**WDR75 (WD repeat domain 75) in Bos taurus [A0A3Q1MDP7]**

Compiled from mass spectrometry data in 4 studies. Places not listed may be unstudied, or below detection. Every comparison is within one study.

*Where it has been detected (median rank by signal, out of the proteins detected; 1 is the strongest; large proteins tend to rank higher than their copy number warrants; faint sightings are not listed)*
MDBK cells  #1700 of 3100 (1 study)
MDBK cells (Bos taurus with Caprine alphaherpesvirus 1)  #1700 of 3100 (1 study)
blastocyst  #1400 of 2000 (1 study)
granulosa cells  #2000 of 4100 (1 study)
myoblasts  #2400 of 4800 (1 study)

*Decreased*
conventional differentiation medium vs undifferentiated myoblasts in myoblast medium [primary bovine myoblast lines derived from skeletal muscle and expanded in culture]: 1.7× (n=2)